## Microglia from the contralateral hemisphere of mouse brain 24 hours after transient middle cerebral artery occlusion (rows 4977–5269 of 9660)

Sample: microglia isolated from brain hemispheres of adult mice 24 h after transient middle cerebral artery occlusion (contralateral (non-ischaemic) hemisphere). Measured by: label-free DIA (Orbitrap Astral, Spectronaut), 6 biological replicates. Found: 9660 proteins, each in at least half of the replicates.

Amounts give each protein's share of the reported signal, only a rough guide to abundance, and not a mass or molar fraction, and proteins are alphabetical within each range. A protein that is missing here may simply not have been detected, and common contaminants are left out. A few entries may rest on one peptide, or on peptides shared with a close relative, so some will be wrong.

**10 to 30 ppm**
Abcf2 (ATP-binding cassette sub-family F member 2); Abhd17a (Alpha/beta hydrolase domain-containing protein 17A); Acot8 (Acyl-coenzyme A thioesterase 8); Acsf3 (Malonate--CoA ligase ACSF3, mitochondrial); Acsm5 (Acyl-coenzyme A synthetase ACSM5, mitochondrial); Ada (Adenosine deaminase); Adam15 (Disintegrin and metalloproteinase domain-containing protein 15); Aftph (Aftiphilin); Aim2 (Interferon-inducible protein AIM2); Ajuba (LIM domain-containing protein ajuba); Akap5 (A-kinase anchor protein 5); Akna (Microtubule organization protein AKNA); Alg11 (GDP-Man:Man(3)GlcNAc(2)-PP-Dol alpha-1,2-mannosyltransferase); Alg8 (Dolichyl pyrophosphate Glc1Man9GlcNAc2 alpha-1,3-glucosyltransferase); Amot (Angiomotin); Anapc5 (Anaphase-promoting complex subunit 5); Anapc7 (Anaphase-promoting complex subunit 7); Ankrd17 (Ankyrin repeat domain-containing protein 17); Ankzf1 (tRNA endonuclease ANKZF1); Appl2 (DCC-interacting protein 13-beta); Arfgef1 (Brefeldin A-inhibited guanine nucleotide-exchange protein 1); Arhgap10 (Rho GTPase-activating protein 10); Arhgef12 (Rho guanine nucleotide exchange factor 12); Arih2 (E3 ubiquitin-protein ligase ARIH2); Ark2n (Protein ARK2N); Arl2bp (ADP-ribosylation factor-like protein 2-binding protein).
Armc8 (Armadillo repeat-containing protein 8); Armt1 (Damage-control phosphatase ARMT1); Atf3 (Cyclic AMP-dependent transcription factor ATF-3); Atp4a (Potassium-transporting ATPase alpha chain 1); Atxn1 (Ataxin-1); Bckdk (Branched-chain alpha-ketoacid dehydrogenase kinase); Bdh2 (Dehydrogenase/reductase SDR family member 6); Bet1 (BET1 homolog); Bloc1s4 (Biogenesis of lysosome-related organelles complex 1 subunit 4); Brd8 (Bromodomain-containing protein 8); Bysl (Bystin); Calcoco1 (Calcium-binding and coiled-coil domain-containing protein 1); Camkk1 (Calcium/calmodulin-dependent protein kinase kinase 1); Cant1 (Soluble calcium-activated nucleotidase 1); Carm1 (Histone-arginine methyltransferase CARM1); Casp7 (Caspase-7); Cbln3 (Cerebellin-3); Ccdc134 (Coiled-coil domain-containing protein 134); Ccnq (Cyclin-Q); Cebpzos (Protein CEBPZOS); Cep41 (Centrosomal protein of 41 kDa); Cers5 (Ceramide synthase 5); Cfh (Complement factor H); Chgb (Secretogranin-1); Chrac1 (Chromatin accessibility complex protein 1); Ciao3 (Cytosolic iron-sulfur assembly component 3).
Cluap1 (Clusterin-associated protein 1); Cnot3 (CCR4-NOT transcription complex subunit 3); Cnot4 (CCR4-NOT transcription complex subunit 4); Col2a1 (Collagen alpha-1(II) chain); Col4a3 (Collagen alpha-3(IV) chain); Col5a1 (Collagen alpha-1(V) chain); Copz2 (Coatomer subunit zeta-2); Ctdp1 (RNA polymerase II subunit A C-terminal domain phosphatase); Cyba (Cytochrome b-245 light chain); Cystm1 (Cysteine-rich and transmembrane domain-containing protein 1); Dapp1 (Dual adapter for phosphotyrosine and 3-phosphotyrosine and 3-phosphoinositide); Dbr1 (Lariat debranching enzyme); Dennd6a (Protein DENND6A); Dgcr2 (Integral membrane protein DGCR2/IDD); Dhrs11 (Dehydrogenase/reductase SDR family member 11); Diaph2 (Protein diaphanous homolog 2); Dmac1 (Distal membrane-arm assembly complex protein 1); Dnmt3a (DNA (cytosine-5)-methyltransferase 3A); Dpy19l1 (Protein C-mannosyl-transferase DPY19L1); Dtnbp1 (Dysbindin); Dusp12 (Dual specificity protein phosphatase 12); Dyrk1a (Dual specificity tyrosine-phosphorylation-regulated kinase 1A); Ebna1bp2 (Probable rRNA-processing protein EBP2); Ecscr (Endothelial cell-specific chemotaxis regulator); Edrf1 (Erythroid differentiation-related factor 1); Eef1a2 (Elongation factor 1-alpha 2).
Eef1akmt2 (EEF1A lysine methyltransferase 2); Eif2b2 (Translation initiation factor eIF2B subunit beta); Elmod2 (ELMO domain-containing protein 2); Eml1 (Echinoderm microtubule-associated protein-like 1); Endog (Endonuclease G, mitochondrial); Epg5 (Ectopic P granules protein 5 homolog); Erlin1 (Erlin-1); Esco1 (N-acetyltransferase ESCO1); Extl3 (Exostosin-like 3); Fam3a (Protein FAM3A); Fga (Fibrinogen alpha chain); Frmd4a (FERM domain-containing protein 4A); Frmd4b (FERM domain-containing protein 4B); FRRS1 (Ferric-chelate reductase 1); Ftsj3 (pre-rRNA 2'-O-ribose RNA methyltransferase FTSJ3); Fuca2 (Plasma alpha-L-fucosidase); Gas8 (Dynein regulatory complex subunit 4); Gba2 (Non-lysosomal glucosylceramidase); Gm12250 (Interferon-gamma-inducible GTPase 10); Gna15 (Guanine nucleotide-binding protein subunit alpha-15); Gnb4 (Guanine nucleotide-binding protein subunit beta-4); Gng7 (Guanine nucleotide-binding protein G(I)/G(S)/G(O) subunit gamma-7); Golga3 (Golgin subfamily A member 3); GOLGA7B (Golgin subfamily A member 7B); Golim4 (Golgi integral membrane protein 4); Golph3 (Golgi phosphoprotein 3).
Gpaa1 (GPI-anchor transamidase component GPAA1); Gpatch11 (G patch domain-containing protein 11); Gpatch8 (G patch domain-containing protein 8); Gpr108 (Protein GPR108); Gpr89 (Golgi pH regulator); Gpt (Alanine aminotransferase 1); Grik1 (Glutamate receptor ionotropic, kainate 1); Grsf1 (G-rich sequence factor 1); Gtf2e1 (General transcription factor IIE subunit 1); Gtf2f1 (General transcription factor IIF subunit 1); H2bc3 (Histone H2B type 1-B); Haus3 (HAUS augmin-like complex subunit 3); Haus4 (HAUS augmin-like complex subunit 4); Hdgfl3 (Hepatoma-derived growth factor-related protein 3); Homer3 (Homer protein homolog 3); Htr2c (5-hydroxytryptamine receptor 2C); Hycc1 (Hyccin); Hykk (Hydroxylysine kinase); Ift22 (Intraflagellar transport protein 22 homolog); Ift57 (Intraflagellar transport protein 57 homolog); Il33 (Interleukin-33); Immp2l (Mitochondrial inner membrane protease subunit 2); Ints10 (Integrator complex subunit 10); Iyd (Iodotyrosine deiodinase 1); Jam3 (Junctional adhesion molecule C); Kank2 (KN motif and ankyrin repeat domain-containing protein 2).
Kat6b (Histone acetyltransferase KAT6B); Kmt2e (Inactive histone-lysine N-methyltransferase 2E); Lhpp (Phospholysine phosphohistidine inorganic pyrophosphate phosphatase); Lilrb4a (Leukocyte immunoglobulin-like receptor subfamily B member 4A); Litaf (Lipopolysaccharide-induced tumor necrosis factor-alpha factor homolog); Lmf1 (Lipase maturation factor 1); Lrch3 (DISP complex protein LRCH3); Lrp6 (Low-density lipoprotein receptor-related protein 6); Lsamp (Limbic system-associated membrane protein); Ly75 (Lymphocyte antigen 75); Lysmd1 (LysM and putative peptidoglycan-binding domain-containing protein 1); Maged1 (Melanoma-associated antigen D1); Man1a2 (Mannosyl-oligosaccharide 1,2-alpha-mannosidase IB); Mapt (Microtubule-associated protein tau); Mbnl2 (Muscleblind-like protein 2); Mcm4 (DNA replication licensing factor MCM4); Meaf6 (Chromatin modification-related protein MEAF6); Med25 (Mediator of RNA polymerase II transcription subunit 25); Med4 (Mediator of RNA polymerase II transcription subunit 4); Mfn1 (Mitofusin-1); Mink1 (Misshapen-like kinase 1); Mlst8 (Target of rapamycin complex subunit LST8); Mocs3 (Adenylyltransferase and sulfurtransferase MOCS3); Mprip (Myosin phosphatase Rho-interacting protein); Mre11 (Double-strand break repair protein MRE11); Mrgprb2 (Mas-related G-protein coupled receptor member B2).
Mrpl14 (Large ribosomal subunit protein uL14m); Mrps28 (Small ribosomal subunit protein bS1m); Mrtfa (Myocardin-related transcription factor A); Msi1 (RNA-binding protein Musashi homolog 1); Mtcp1 (Protein p13 MTCP-1); Mtg1 (Mitochondrial ribosome-associated GTPase 1); Mtmr3 (Phosphatidylinositol-3,5-bisphosphate 3-phosphatase MTMR3); Mtmr6 (Phosphatidylinositol-3,5-bisphosphate 3-phosphatase MTMR6); Mtmr9 (Myotubularin-related protein 9); Myl1 (Myosin light chain 1/3, skeletal muscle isoform); Nacc2 (Nucleus accumbens-associated protein 2); Nck2 (Cytoplasmic protein NCK2); Ncoa2 (Nuclear receptor coactivator 2); Nedd4 (E3 ubiquitin-protein ligase NEDD4); Neu4 (Sialidase-4); Nexn (Nexilin); Nktr (NK-tumor recognition protein); Nos1 (Nitric oxide synthase 1); Nrip2 (Nuclear receptor-interacting protein 2); Nsd3 (Histone-lysine N-methyltransferase NSD3); Nsrp1 (Nuclear speckle splicing regulatory protein 1); Omd (Osteomodulin); Omg (Oligodendrocyte-myelin glycoprotein); Pcid2 (PCI domain-containing protein 2); Pclo (Protein piccolo); Pcmtd2 (Protein-L-isoaspartate O-methyltransferase domain-containing protein 2).
Pde6d (Retinal rod rhodopsin-sensitive cGMP 3',5'-cyclic phosphodiesterase subunit delta); Pde8b (High affinity cAMP-specific and IBMX-insensitive 3',5'-cyclic phosphodiesterase 8B); Pgpep1 (Pyroglutamyl-peptidase 1); Phkb (Phosphorylase b kinase regulatory subunit beta); Pigk (GPI-anchor transamidase); Pik3cb (Phosphatidylinositol 4,5-bisphosphate 3-kinase catalytic subunit beta isoform); Pik3r6 (Phosphoinositide 3-kinase regulatory subunit 6); Pilra (Paired immunoglobulin-like type 2 receptor alpha); Pitpnm2 (Membrane-associated phosphatidylinositol transfer protein 2); Plekhh2 (Pleckstrin homology domain-containing family H member 2); Plpp3 (Phospholipid phosphatase 3); Poc5 (Centrosomal protein POC5); Poglut3 (Protein O-glucosyltransferase 3); Ppfibp2 (Liprin-beta-2); Ppif (Peptidyl-prolyl cis-trans isomerase F, mitochondrial); Ppp1r10 (Serine/threonine-protein phosphatase 1 regulatory subunit 10); Praf2 (PRA1 family protein 2); Prkca (Protein kinase C alpha type); Prkch (Protein kinase C eta type); Psmg4 (Proteasome assembly chaperone 4); Pvalb (Parvalbumin alpha); Q3TTL0 (Uncharacterized protein C3orf38 homolog); Q8C5K5 (Uncharacterized protein CXorf38 homolog); Q91WD4 (UPF0415 protein C7orf25 homolog); Rabgap1l (Rab GTPase-activating protein 1-like); Rai14 (Ankycorbin).
Rapgef4 (Rap guanine nucleotide exchange factor 4); Rbm12b2 (RNA-binding protein 12B-B); Rbm47 (RNA-binding protein 47); Rfc4 (Replication factor C subunit 4); Riox1 (Ribosomal oxygenase 1); Rmnd5a (E3 ubiquitin-protein ligase RMND5A); RO60 (RNA-binding protein Ro60); Rps24 (Small ribosomal subunit protein eS24); Rraga (Ras-related GTP-binding protein A); Rrp7a (Ribosomal RNA-processing protein 7 homolog A); Rsbn1 (Lysine-specific demethylase 9); Sacs (Sacsin); Scaf8 (SR-related and CTD-associated factor 8); Scrn1 (Secernin-1); Sdk2 (Protein sidekick-2); Sfswap (Splicing factor, suppressor of white-apricot homolog); Sft2d2 (Vesicle transport protein SFT2B); Sh2b1 (SH2B adapter protein 1); Shc1 (SHC-transforming protein 1); Slc16a2 (Monocarboxylate transporter 8); Slc25a23 (Mitochondrial adenyl nucleotide antiporter SLC25A23); Slc35f6 (Solute carrier family 35 member F6); Slc38a1 (Sodium-coupled neutral amino acid symporter 1); Smad3 (Mothers against decapentaplegic homolog 3); Smim20 (Small integral membrane protein 20); Snx30 (Sorting nexin-30).
Sos1 (Son of sevenless homolog 1); Spats2l (SPATS2-like protein); Spin1 (Spindlin-1); Spout1 (28S rRNA (uridine-N(3))-methyltransferase); Sptlc2 (Serine palmitoyltransferase 2); Sqstm1 (Sequestosome-1); Sra1 (Steroid receptor RNA activator 1); Stk26 (Serine/threonine-protein kinase 26); Supt20h (Transcription factor SPT20 homolog); Suz12 (Polycomb protein Suz12); Taf1 (Transcription initiation factor TFIID subunit 1); Taf7 (Transcription initiation factor TFIID subunit 7); Tbc1d4 (TBC1 domain family member 4); Tbkbp1 (TANK-binding kinase 1-binding protein 1); Tbx2 (T-box transcription factor TBX2); Tdp1 (Tyrosyl-DNA phosphodiesterase 1); Tdrd7 (Tudor domain-containing protein 7); Tekt4 (Tektin-4); Tes (Testin); Tgfbr2 (TGF-beta receptor type-2); Thnsl2 (Threonine synthase-like 2); Tkfc (Triokinase/FMN cyclase); Tle5 (TLE family member 5); Tm9sf1 (Transmembrane 9 superfamily member 1); Tmub2 (Transmembrane and ubiquitin-like domain-containing protein 2); Tnip1 (TNFAIP3-interacting protein 1).
Tnrc18 (Trinucleotide repeat-containing gene 18 protein); Trappc11 (Trafficking protein particle complex subunit 11); Trappc14 (Trafficking protein particle complex subunit 14); Trim2 (Tripartite motif-containing protein 2); Trim47 (E3 ubiquitin-protein ligase TRIM47); Trim65 (E3 ubiquitin-protein ligase TRIM65); Triobp (TRIO and F-actin-binding protein); Trp53i11 (Tumor protein p53-inducible protein 11); Trpv2 (Transient receptor potential cation channel subfamily V member 2); Ttc7b (Tetratricopeptide repeat protein 7B); Ttc8 (Tetratricopeptide repeat protein 8); Tyrobp (TYRO protein tyrosine kinase-binding protein); Tyw5 (tRNA wybutosine-synthesizing protein 5); Uap1 (UDP-N-acetylhexosamine pyrophosphorylase); Ube2l6 (Ubiquitin/ISG15-conjugating enzyme E2 L6); Ube3c (Ubiquitin-protein ligase E3C); Ubr7 (Putative E3 ubiquitin-protein ligase UBR7); Uqcc4 (Ubiquinol-cytochrome c reductase complex assembly factor 4); Uri1 (Unconventional prefoldin RPB5 interactor); Vkorc1l1 (Vitamin K epoxide reductase complex subunit 1-like protein 1); Vrk2 (Serine/threonine-protein kinase VRK2); Vwf (von Willebrand factor); Wdfy3 (WD repeat and FYVE domain-containing protein 3); Wdr89 (WD repeat-containing protein 89); Yipf3 (Protein YIPF3); Zbtb20 (Zinc finger and BTB domain-containing protein 20).
Zfp26 (Zinc finger protein 26); Zfp36 (mRNA decay activator protein ZFP36); Zfyve21 (Zinc finger FYVE domain-containing protein 21); Znf22 (Zinc finger protein 22); Znf579 (Zinc finger protein 579); Znf652 (Zinc finger protein 652); Zzef1 (Zinc finger ZZ-type and EF-hand domain-containing protein 1).